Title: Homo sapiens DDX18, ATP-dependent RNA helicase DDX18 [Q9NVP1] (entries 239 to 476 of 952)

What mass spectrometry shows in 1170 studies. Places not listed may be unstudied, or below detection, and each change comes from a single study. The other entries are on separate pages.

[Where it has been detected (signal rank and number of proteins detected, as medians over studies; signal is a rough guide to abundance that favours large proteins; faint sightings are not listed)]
- tumor pericytes: no. 930 of 5600 (1 study)
- DLD-1 cells: no. 780 of 3800 (9 studies, middle half 690 to 860)
- foreskin fibroblasts: no. 1100 of 7200 (1 study)
- NCH82 cells: no. 640 of 2600 (1 study)
- memory T cells: no. 940 of 5500 (1 study)
- H441 cells: no. 1100 of 7600 (3 studies, 700 to 1200)
- SQ20B cells: no. 720 of 3200 (1 study)
- SCC13 cells: no. 850 of 4400 (1 study)
- lymphoblastoid cells: no. 770 of 3600 (2 studies, 480 to 1100)
- glioblastoma stem cells: no. 700 of 2900 (2 studies, 520 to 880)
- AML cells: no. 990 of 5800 (4 studies, 440 to 1600)
- H460 cells: no. 890 of 4800 (2 studies, 740 to 1000)
- Merkel cell carcinoma xenograft tumor (Homo sapiens with Mus musculus): no. 1300 of 11000 (1 study)
- HBEC3-KT cells: no. 890 of 4600 (1 study)
- kidney tubular epithelial cells: no. 1300 of 9200 (1 study)
- iPSC-derived cardiomyocytes: no. 1000 of 6100 (6 studies, 630 to 2000)
- iPSC-derived cardioids: no. 890 of 4600 (1 study)
- A549 cells (Homo sapiens with Severe acute respiratory syndrome coronavirus 2): no. 840 of 4100 (4 studies, 720 to 1500)
- peripheral blood leukocytes: no. 840 of 4100 (1 study)
- PEER cells: no. 770 of 3400 (1 study)
- ChiPS4 cells: no. 820 of 3900 (1 study)
- fibroblasts (Homo sapiens with Murine respirovirus): no. 1100 of 7300 (1 study)
- SK-N-BE(2) cells: no. 1100 of 6600 (2 studies, 460 to 1700)
- iPSC-derived cardiomyocyte differentiation culture: no. 880 of 4400 (1 study)
- Caki-2 cells: no. 760 of 3300 (1 study)
- N/TERT keratinocytes: no. 910 of 4700 (1 study)
- UM-UC-3 cells: no. 860 of 4100 (2 studies, 770 to 950)
- LNCaP cells: no. 940 of 5000 (8 studies, middle half 660 to 1400)
- SiHa cells (Homo sapiens with Human papillomavirus type 16): no. 840 of 3900 (1 study)
- colorectal cancer organoids: no. 1100 of 6200 (3 studies, 360 to 1700)
- peripheral blood leukemia cells: no. 1000 of 5600 (3 studies, 830 to 1200)
- CD4+ T cells: no. 970 of 5200 (4 studies, 260 to 1200)
- hTERT RPE-1 cells: no. 1100 of 7100 (3 studies, 730 to 1700)
- HSB-2 cells: no. 780 of 3300 (1 study)
- SeAx cells: no. 800 of 3500 (1 study)
- T24 cells: no. 900 of 4400 (4 studies, 590 to 1600)
- OKF6/TERT1 cells: no. 880 of 4100 (1 study)
- triple-negative breast cancer cells: no. 660 of 2300 (1 study)
- SK-N-BE(2)-C cells: no. 950 of 4700 (1 study)
- NB1 cells: no. 1300 of 8300 (2 studies, 840 to 1700)
- CHLA-266 cells: no. 730 of 2700 (1 study)
- SK-N-SH cells: no. 810 of 3300 (1 study)
- MO3.13 cells: no. 600 of 1800 (4 studies, 340 to 760)
- SW1463 cells: no. 1300 of 8600 (1 study)
- NCI-H1975 cells: no. 1000 of 5500 (2 studies, 1000 to 1100)
- AMO-1 cells: no. 880 of 3900 (2 studies, 660 to 1100)
- OCI cells: no. 760 of 2900 (1 study)
- bladder cancer cell lines: no. 980 of 4900 (1 study)
- LS174T cells: no. 980 of 4700 (2 studies, 900 to 1100)
- RCC4 cells: no. 1100 of 6300 (1 study)
- low-grade serous ovarian carcinoma cell lines: no. 1100 of 5500 (1 study)
- Huh7 xenograft tumor (Homo sapiens with Mus musculus): no. 950 of 4400 (1 study)
- WaGa cells (Homo sapiens with Merkel cell polyomavirus): no. 920 of 4200 (1 study)
- A2780 cells: no. 1200 of 7300 (3 studies, 1100 to 1300)
- NCI-H2030 cells: no. 1100 of 5600 (2 studies, 880 to 1300)
- MD55A3 cells: no. 1300 of 7700 (1 study)
- BxPC-3 cells: no. 830 of 3300 (3 studies, 790 to 1300)
- EA.hy926 cells: no. 1300 of 7900 (2 studies, 650 to 1900)
- LNCaP AI cells: no. 1200 of 6700 (1 study)
- MKN cells: no. 680 of 2200 (1 study)
- HLE-B3 cells: no. 980 of 4600 (1 study)
- KM12SM cells: no. 1200 of 6700 (1 study)
- cholangiocytes: no. 1300 of 7500 (1 study)
- Huh1 cells: no. 1100 of 5900 (2 studies)
- MCF7 cells: no. 990 of 4600 (31 studies, middle half 690 to 1200)
- fibroblasts: no. 1100 of 5700 (6 studies, 640 to 2500)
- CD34+ bone marrow cells: no. 940 of 4100 (1 study)
- NT2-D1 cells: no. 1000 of 4800 (1 study)
- patient-derived tumoroids: no. 1200 of 6600 (1 study)
- 2102Ep cells: no. 830 of 3200 (1 study)
- LNCaP-abl cells: no. 640 of 1900 (1 study)
- KM12C cells: no. 1200 of 6800 (1 study)
- activated CD4+ T cells: no. 870 of 3400 (1 study)
- HCC827 cells: no. 990 of 4500 (2 studies, 350 to 1600)
- neural progenitor cells: no. 1100 of 5700 (5 studies, 650 to 1200)
- astrocytes (Homo sapiens with Human immunodeficiency virus 1 with Severe acute respiratory syndrome coronavirus 2): no. 1100 of 5600 (1 study)
- intrahepatic cholangiocarcinoma cell lines: no. 770 of 2700 (1 study)
- SW48 cells: no. 870 of 3400 (1 study)
- HFFF-TERT fibroblasts (Homo sapiens with Human betaherpesvirus 5): no. 1300 of 7000 (2 studies, 1200 to 1300)
- H1299 cells: no. 1200 of 5900 (2 studies, 960 to 1400)
- enteroids: no. 1200 of 6300 (1 study)
- renal proximal tubular epithelial cells: no. 1300 of 7500 (1 study)
- PC-3 and PC-3M cells: no. 780 of 2600 (1 study)
- ES-2 cells: no. 1100 of 4800 (1 study)
- renal proximal tubular epithelial cells (Homo sapiens with BK polyomavirus): no. 1300 of 7500 (1 study)
- OMM2.5 cells: no. 890 of 3400 (1 study)
- vertebra bone marrow: no. 1100 of 5400 (1 study)
- SK-N-SH cells (Homo sapiens with West Nile virus): no. 870 of 3200 (1 study)
- A549 cells (Homo sapiens with Influenza B virus): no. 1100 of 5300 (1 study)
- SUP-T1 cells: no. 800 of 2700 (2 studies, 740 to 860)
- U-87 MG cells: no. 1300 of 7400 (3 studies, 630 to 1600)
- HSMM-C3 cells: no. 990 of 4100 (1 study)
- PeTa cells: no. 940 of 3700 (1 study)
- limbal epithelial stem cells: no. 990 of 4100 (1 study)
- iPSC-derived midbrain progenitor cells: no. 1300 of 6700 (1 study)
- CD34+ hematopoietic stem/progenitor cells: no. 1300 of 7000 (1 study)
- bone marrow mesenchymal stem cells: no. 1200 of 5500 (2 studies, 860 to 1400)
- C-33 A cells: no. 570 of 1400 (1 study)
- testis: no. 1200 of 5700 (1 study)
- tumor: no. 1200 of 6200 (1 study)
- A431/CCKBR cells: no. 930 of 3500 (1 study)
- SK-N-SH cells (Homo sapiens with Japanese encephalitis virus): no. 880 of 3200 (1 study)
- Panc-1 cells: no. 1200 of 5600 (8 studies, middle half 870 to 1300)
- MOLT-4 cells: no. 1200 of 5600 (2 studies, 390 to 2000)
- HK-2 cells: no. 1100 of 4600 (2 studies, 570 to 1600)
- bone marrow plasma cells: no. 1100 of 4900 (2 studies)
- VM-Cub-1 cells: no. 770 of 2400 (1 study)
- mobilized peripheral blood CD34+ cells: no. 1400 of 8300 (1 study)
- spleen: no. 900 of 3200 (1 study)
- MNT-1 cells: no. 1200 of 5800 (2 studies, 890 to 1500)
- PC-3 cells: no. 1300 of 6400 (9 studies, middle half 1000 to 1400)
- WPMY-1 cells: no. 880 of 3100 (1 study)
- prostate tumor orthograft (Homo sapiens with Mus musculus): no. 870 of 3000 (1 study)
- LOUCY cells: no. 960 of 3600 (1 study)
- A549-ACE2 cells (Homo sapiens with Severe acute respiratory syndrome-related coronavirus): no. 1200 of 5700 (1 study)
- LPS141 cells: no. 1300 of 6600 (1 study)
- C1R cells: no. 760 of 2200 (1 study)
- skin tumor: no. 1300 of 6500 (1 study)
- MDA-MB-231 cells: no. 1100 of 4700 (35 studies, middle half 800 to 1400)
- GAMG cells: no. 1400 of 7000 (2 studies, 1300 to 1500)
- RMG-1 cells: no. 840 of 2500 (1 study)
- HCT-15 cells: no. 1200 of 5400 (1 study)
- iPSC-derived neural stem cells (Homo sapiens with Zika virus): no. 650 of 1500 (1 study)
- iPSC-derived neural stem cells (Homo sapiens with Dengue virus): no. 650 of 1500 (1 study)
- leukemic stem/progenitor cells: no. 1500 of 7800 (1 study)
- NUGC cells: no. 800 of 2200 (1 study)
- liver sinusoidal endothelial cells: no. 1400 of 6800 (1 study)
- CD8+ CAR-T cells: no. 1300 of 6400 (1 study)
- LN-229 cells: no. 900 of 2900 (1 study)
- LN-18 cells: no. 800 of 2300 (1 study)
- THP-1 macrophages (Homo sapiens with Vaccinia virus): no. 1400 of 7200 (1 study)
- DAOY cells: no. 1300 of 5900 (2 studies, 1100 to 1500)
- hematopoietic stem cells: no. 1000 of 3500 (1 study)
- astrocytes (Homo sapiens with Severe acute respiratory syndrome coronavirus 2): no. 1300 of 5600 (1 study)
- 143B cells: no. 1200 of 4500 (1 study)
- AsPC-1 cells: no. 1100 of 4000 (3 studies, 740 to 1200)
- HaCaT cells: no. 980 of 3200 (8 studies, middle half 740 to 1400)
- medulloblastoma tumor: no. 1600 of 8300 (1 study)
- HEL cells: no. 1300 of 5500 (1 study)
- induced regulatory T cells: no. 1000 of 3500 (1 study)
- luminal progenitor cells: no. 1300 of 5800 (1 study)
- iPSC-derived endothelial cells: no. 1400 of 6700 (1 study)
- IGROV1 cells: no. 1300 of 5200 (1 study)
- GSC456 glioblastoma stem cells: no. 1500 of 7000 (1 study)
- osteoblasts: no. 1500 of 7100 (1 study)
- induced hepatocytes: no. 1400 of 5900 (1 study)
- Caki-1 cells: no. 840 of 2200 (3 studies, 720 to 910)
- HFFF2 cells: no. 1500 of 6700 (1 study)
- hESC-derived organoids: no. 1500 of 7200 (1 study)
- BJ-5ta cells: no. 1400 of 6400 (1 study)
- JSQ-3 cells: no. 1000 of 3300 (1 study)
- KARPAS-45 cells: no. 1000 of 3400 (1 study)
- iPSC-derived myoblasts: no. 1400 of 5700 (1 study)
- SW1710 cells: no. 920 of 2500 (1 study)
- OVSAHO cells: no. 1300 of 5000 (1 study)
- ECRF24 cells: no. 1100 of 3300 (1 study)
- NCI-H1650 cells: no. 1100 of 3300 (1 study)
- TT cells: no. 1700 of 8100 (1 study)
- HFFF-TERT fibroblasts (Homo sapiens with human cytomegalovirus): no. 1400 of 5800 (1 study)
- medulloblastoma: no. 1600 of 7700 (2 studies, 1500 to 1700)
- iPSC-derived podocytes: no. 1100 of 3400 (1 study)
- pericytes: no. 1500 of 6500 (1 study)
- HPAF-II cells: no. 1200 of 3800 (2 studies, 890 to 1400)
- pelvis bone marrow: no. 1400 of 5500 (1 study)
- DU145 cells: no. 1500 of 6200 (2 studies, 1300 to 1700)
- RT-112 cells: no. 960 of 2600 (2 studies, 860 to 1100)
- hCMEC/D3 cells: no. 1400 of 5500 (2 studies, 910 to 1900)
- iPSC-derived neural stem cells: no. 740 of 1500 (1 study)
- valve interstitial cells: no. 1700 of 7600 (1 study)
- VCaP cells: no. 1500 of 6300 (2 studies, 1100 to 1900)
- THP-1 macrophages: no. 1300 of 4800 (8 studies, middle half 1200 to 1600)
- umbilical vein endothelial cells: no. 1400 of 5400 (5 studies, 990 to 2900)
- 22Rv1 cells: no. 1400 of 5100 (9 studies, middle half 950 to 1700)
- RPE1 cells: no. 1100 of 3000 (5 studies, 490 to 1600)
- MCF10A cells: no. 1300 of 4500 (10 studies, middle half 970 to 1600)
- H1792 cells: no. 1100 of 2900 (1 study)
- metastatic pancreatic ductal adenocarcinoma tumor: no. 1700 of 7000 (1 study)
- BT-549 cells: no. 1500 of 5900 (4 studies, 960 to 2100)
- IMR-32 cells: no. 1100 of 3200 (1 study)
- telencephalic organoids: no. 1500 of 5900 (1 study)
- retinal pigment epithelium: no. 1700 of 7100 (1 study)
- ALL-SIL cells: no. 1100 of 3300 (1 study)
- T cells: no. 1300 of 4400 (5 studies, 430 to 2400)
- NCI-H838 cells: no. 1100 of 3100 (1 study)
- blastocyst: no. 1500 of 5800 (1 study)
- PL45 cells: no. 1000 of 2500 (1 study)
- IMR-90 cells: no. 1800 of 7500 (1 study)
- AC16 cells: no. 1600 of 6500 (2 studies, 1400 to 1900)
- BT-20 cells: no. 1600 of 6000 (2 studies, 680 to 2500)
- iPSC-derived microglia: no. 1700 of 6700 (2 studies, 1100 to 2300)
- trophoblast stem cells: no. 1500 of 5200 (2 studies, 980 to 2000)
- B-ALL cells: no. 880 of 1800 (1 study)
- thymus: no. 1100 of 3100 (1 study)
- H4 cells: no. 1500 of 5100 (1 study)
- HFF-1 cells (Homo sapiens with Human betaherpesvirus 5): no. 1500 of 5100 (1 study)
- CD4+CCR6+ T cells: no. 1500 of 5000 (1 study)
- NIH:OVCAR-3 cells: no. 1500 of 4900 (1 study)
- MCF7-TR cells: no. 1200 of 3100 (1 study)
- iPSC-derived neurons: no. 1700 of 6800 (6 studies, 470 to 4000)
- peripheral blood mononuclear cells: no. 1600 of 6100 (4 studies, 780 to 2700)
- induced neurons: no. 1700 of 6700 (4 studies, 1400 to 2100)
- jejunal enteroids: no. 1700 of 6700 (1 study)
- epithelial cells: no. 1100 of 2900 (1 study)
- myotubes: no. 1300 of 3700 (2 studies, 500 to 2100)
- adipose-derived stem cells: no. 1200 of 3100 (1 study)
- ARPE-19 cells: no. 1700 of 6600 (2 studies, 1100 to 2400)
- liver metastasis: no. 1800 of 7000 (1 study)
- DKFZ-BT40 cells: no. 1600 of 5600 (1 study)
- brain endothelial cells: no. 2000 of 8500 (1 study)
- ovarian carcinoma: no. 1400 of 4400 (1 study)
- glioma stem cells: no. 1800 of 7000 (3 studies, 680 to 1900)
- CD8+ T cells: no. 1100 of 2800 (2 studies, 850 to 1400)
- conventional CD4+ T cells: no. 1200 of 3000 (1 study)
- 1411H cells: no. 1000 of 2100 (1 study)
- 786-O cells: no. 950 of 1900 (2 studies, 900 to 1000)
- double-positive cells: no. 1700 of 5800 (1 study)
- U251 cells: no. 1600 of 5400 (3 studies, 1000 to 1800)
- ovarian tumor: no. 1900 of 7300 (3 studies, 1900 to 2200)
- HGEK-16 gingival keratinocytes: no. 1200 of 3100 (1 study)
- HFE cells: no. 900 of 1700 (1 study)
- SaOS-2 cells: no. 1600 of 5400 (2 studies, 1100 to 2100)
- UMRC-2 cells: no. 1100 of 2400 (1 study)
- H1975 cells: no. 1200 of 3000 (1 study)
- H226 cells: no. 1200 of 3100 (1 study)
- iPSC-derived astrocytes (Homo sapiens with JC polyomavirus): no. 1900 of 7600 (1 study)
- cortical organoids: no. 1600 of 4900 (4 studies, 1300 to 2900)
- glioblastoma cells: no. 1800 of 6400 (5 studies, 580 to 4400)
- AGS cells: no. 1600 of 5300 (3 studies, 1600 to 1800)
- endothelial colony forming cells: no. 2000 of 8300 (1 study)
- SUIT-2 cells: no. 1100 of 2300 (2 studies, 810 to 1300)
- neurons: no. 1700 of 5800 (1 study)
- pericytes (Homo sapiens with Human immunodeficiency virus 1 with Severe acute respiratory syndrome coronavirus 2): no. 1800 of 6500 (1 study)
- bile duct: no. 1500 of 4600 (1 study)
- Huh7 cells (Homo sapiens with Zika virus): no. 960 of 1800 (1 study)
- colon organoids: no. 1700 of 5400 (2 studies, 1200 to 2200)
- HUVEC: no. 1800 of 6500 (5 studies, 1300 to 2300)
- HPAC cells: no. 1100 of 2400 (3 studies, 820 to 1300)
- cerebral organoids: no. 1800 of 6100 (6 studies, 560 to 2200)